Title: Proteome of cryopreserved human acute myeloid leukemia bone marrow cells (rows 1–285 of 4289)

Leukemic cells from the bone marrow of a person with acute myeloid leukemia were banked frozen and later thawed for whole-cell proteomic analysis. Myeloid cells store large amounts of the serine proteases neutrophil elastase, proteinase 3 and cathepsin G in azurophil granules, and these can digest proteins once cells are disrupted. Some of the cells were thawed in the presence of diisopropyl fluorophosphate (DFP), an irreversible, cell-permeable serine protease inhibitor, and some without it; this list pools both conditions.

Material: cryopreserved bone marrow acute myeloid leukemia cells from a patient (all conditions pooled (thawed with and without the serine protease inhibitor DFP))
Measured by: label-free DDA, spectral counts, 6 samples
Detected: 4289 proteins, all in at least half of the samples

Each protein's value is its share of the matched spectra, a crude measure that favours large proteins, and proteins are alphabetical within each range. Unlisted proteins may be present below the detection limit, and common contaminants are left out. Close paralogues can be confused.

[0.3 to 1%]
ACTB [P60709]
ATP5F1B [P06576]
CALR [P27797]
EEF1A1 [P68104]
ENO1 [P06733]
FLNA [P21333]
GAPDH [P04406]
H2AX [P16104]
H2BC5/H2BC4/H2BC18/… [P58876]
HNRNPA2B1 [P22626]
HSP90AB1 [P08238]
HSPD1 [P10809]
MPO [P05164]
MYH9 [P35579]
PRKDC [P78527]
SFPQ [P23246]
TUBB [P07437]
VIM [P08670]

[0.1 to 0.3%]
ACADVL [P49748]
ACIN1 [Q9UKV3]
ACO2 [Q99798]
ACTN4 [O43707]
AHNAK [Q09666]
AK2 [P54819]
ALB [P02768]
ALDOA [P04075]
ANXA1 [P04083]
ANXA6 [P08133]
ATP5F1A [P25705]
CANX [P27824]
CAT [P04040]
CCT2 [P78371]
CCT3 [P49368]
CCT8 [P50990]
CHD4 [Q14839]
CLTC [Q00610]
DDX17 [Q92841]
DDX21 [Q9NR30]
DDX39B [Q13838]
DDX5 [P17844]
DHX15 [O43143]
DHX9 [Q08211]
DYNC1H1 [Q14204]
EEF2 [P13639]
EFTUD2 [Q15029]
EIF3A [Q14152]
EIF4A1 [P60842]
EPRS1 [P07814]
ERAP1 [Q9NZ08]
ESYT1 [Q9BSJ8]
FASN [P49327]
FBL [P22087]
GANAB [Q14697]
GDI2 [P50395]
GLUD1 [P00367]
GPI [P06744]
GSTP1 [P09211]
H4C1 [P62805]
HADHA [P40939]
HBA1 [P69905]
HMGB1 [P09429]
HNRNPA1 [P09651]
HNRNPA3 [P51991]
HNRNPD [Q14103]
HNRNPF [P52597]
HNRNPH1 [P31943]
HNRNPK [P61978]
HNRNPL [P14866]
HNRNPM [P52272]
HNRNPR [O43390]
HNRNPU [Q00839]
HNRNPUL1 [Q9BUJ2]
HNRNPUL2 [Q1KMD3]
HSD17B4 [P51659]
HSP90AA1 [P07900]
HSP90B1 [P14625]
HSPA1A/HSPA1B [P0DMV8]
HSPA5 [P11021]
HSPA8 [P11142]
HSPA9 [P38646]
HYOU1 [Q9Y4L1]
IDH2 [P48735]
ILF3 [Q12906]
IMMT [Q16891]
IQGAP1 [P46940]
KPNB1 [Q14974]
LCP1 [P13796]
LDHA [P00338]
LMNA [P02545]
LMNB1 [P20700]
LMNB2 [Q03252]
LRPPRC [P42704]
LYZ [P61626]
MACF1 [Q9UPN3]
MATR3 [P43243]
MCM3 [P25205]
MCM4 [P33991]
MCM5 [P33992]
MCM7 [P33993]
MDH2 [P40926]
MSN [P26038]
NCL [P19338]
NNT [Q13423]
NONO [Q15233]
NPM1 [P06748]
NUMA1 [Q14980]
NUP210 [Q8TEM1]
P4HB [P07237]
PARP1 [P09874]
PCBP1 [Q15365]
PDIA3 [P30101]
PDIA4 [P13667]
PDIA6 [Q15084]
PFN1 [P07737]
PGK1 [P00558]
PKM [P14618]
PLEC [Q15149]
PPIA [P62937]
PRKCSH [P14314]
PRPF19 [Q9UMS4]
PRPF8 [Q6P2Q9]
PTBP1 [P26599]
RANBP2 [P49792]
RBMX [P38159]
RPN1 [P04843]
RPN2 [P04844]
S100A9 [P06702]
SAFB [Q15424]
SAMHD1 [Q9Y3Z3]
SDHA [P31040]
SF3A1 [Q15459]
SF3B1 [O75533]
SF3B2 [Q13435]
SF3B3 [Q15393]
SHMT2 [P34897]
SMC1A [Q14683]
SND1 [Q7KZF4]
SNRNP200 [O75643]
SPTAN1 [Q13813]
SRSF1 [Q07955]
TCP1 [P17987]
TKT [P29401]
TLN1 [Q9Y490]
TMPO [P42166]
TOP1 [P11387]
TOP2B [Q02880]
TPI1 [P60174]
TPR [P12270]
TRIM28 [Q13263]
TUBA1B [P68363]
TUFM [P49411]
UBA1 [P22314]
UGGT1 [Q9NYU2]
UQCRC1 [P31930]
VCL [P18206]
VCP [P55072]
VDAC1 [P21796]
VDAC2 [P45880]
XRCC5 [P13010]
XRCC6 [P12956]
YWHAZ [P63104]

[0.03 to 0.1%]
ACAA2 [P42765]
ACAT1 [P24752]
ACLY [P53396]
ACTC1 [P68032]
ADAR [P55265]
AIFM1 [O95831]
ANP32A [P39687]
ANXA2 [P07355]
ATAD3A [Q9NVI7]
ATIC [P31939]
ATP2A2 [P16615]
C1QBP [Q07021]
CAP1 [Q01518]
CCT4 [P50991]
CCT5 [P48643]
CCT7 [Q99832]
CFL1 [P23528]
CLIC1 [O00299]
COPA [P53621]
CORO1A [P31146]
CPT1A [P50416]
CS [O75390]
CTSC [P53634]
CTSD [P07339]
DDB1 [Q16531]
DDX1 [Q92499]
DDX3X [O00571]
DLD [P09622]
ECH1 [Q13011]
EIF4A3 [P38919]
EIF4B [P23588]
ESYT2 [A0FGR8]
ETFA [P13804]
EZR [P15311]
FH [P07954]
FLNB [O75369]
G6PD [P11413]
GNAI2 [P04899]
GSN [P06396]
GSTK1 [Q9Y2Q3]
GTF2I [P78347]
HADHB [P55084]
HBB [P68871]
HCFC1 [P51610]
HLA-A [P04439]
HNRNPC [P07910]
HSD17B10 [Q99714]
HSPA4 [P34932]
IARS1 [P41252]
ILF2 [Q12905]
IMPDH2 [P12268]
ITGB2 [P05107]
KHSRP [Q92945]
LDHB [P07195]
LONP1 [P36776]
LTF [P02788]
MACROH2A1 [O75367]
MAN2B1 [O00754]
MCM2 [P49736]
MCM6 [Q14566]
MYO1G [B0I1T2]
NASP [P49321]
NDUFS1 [P28331]
NOP56 [O00567]
NOP58 [Q9Y2X3]
NUP155 [O75694]
NUP205 [Q92621]
OGDH [Q02218]
PA2G4 [Q9UQ80]
PABPC1 [P11940]
PARK7 [Q99497]
PDCD11 [Q14690]
PDCD6IP [Q8WUM4]
PDHA1 [P08559]
PGAM1 [P18669]
PGD [P52209]
PHB1 [P35232]
PHB2 [Q99623]
PPIB [P23284]
PPP2R1A [P30153]
PRDX3 [P30048]
PSAP [P07602]
PTPRC [P08575]
RACK1 [P63244]
RAN [P62826]
RBBP4 [Q09028]
RBM14 [Q96PK6]
RBM25 [P49756]
RCC2 [Q9P258]
RHOA [P61586]
RPL3 [P39023]
RPL4 [P36578]
RPL5 [P46777]
RPS27A [P62979]
RPS3 [P23396]
RPS3A [P61247]
RPS4X [P62701]
RTN4 [Q9NQC3]
SERBP1 [Q8NC51]
SERPINB1 [P30740]
SLC25A5 [P05141]
SMARCA5 [O60264]
SMARCC2 [Q8TAQ2]
SMCHD1 [A6NHR9]
SNRNP70 [P08621]
SPTBN1 [Q01082]
SRSF2 [Q01130]
STIP1 [P31948]
SUPT16H [Q9Y5B9]
SYNCRIP [O60506]
TAF15 [Q92804]
TAGLN2 [P37802]
THRAP3 [Q9Y2W1]
TPM4 [P67936]
TRA2B [P62995]
TRAP1 [Q12931]
U2AF2 [P26368]
UQCRC2 [P22695]
USP7 [Q93009]
VARS1 [P26640]
WDR1 [O75083]
XPO1 [O14980]
YBX1 [P67809]
YWHAE [P62258]

Myeloperoxidase, the signature enzyme of azurophil granules, ranks among the most abundant proteins, alongside actin, vimentin, tubulin, glycolytic enzymes, chaperones and hnRNP splicing factors. Values are each protein's share of all spectra, not absolute amounts. The six replicates are process repeats (three with DFP, three without) of cells from a single person, not separate individuals. Because half of the material was processed without serine protease inhibition, proteins that are readily cleaved by elastase-like proteases may be under-represented relative to their true cellular amounts.